== rimP, Ribosome maturation factor RimP in Clostridioides difficile [Q18BH3] ==

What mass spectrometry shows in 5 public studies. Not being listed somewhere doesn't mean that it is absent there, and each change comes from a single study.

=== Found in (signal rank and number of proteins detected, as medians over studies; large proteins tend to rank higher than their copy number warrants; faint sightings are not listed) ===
* cultured cells (Clostridioides difficile with Agathobacter rectalis)	no. 510 of 1700 (1 study)
* cultured cells	no. 560 of 1600 (3 studies, 390 to 590)

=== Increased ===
* co-culture with Bifidobacterium longum (separated by transwell membrane, 10 h) vs monoculture [Clostridioides difficile ATCC 9689 cells grown in RCM medium in a transwell bottom chamber]: 1.5× (n=4)
* spores vs vegetative cells [spores of Clostridioides difficile 630 vs vegetative cells of Clostridioides difficile 630 grown in culture]: 2.1× (n=3)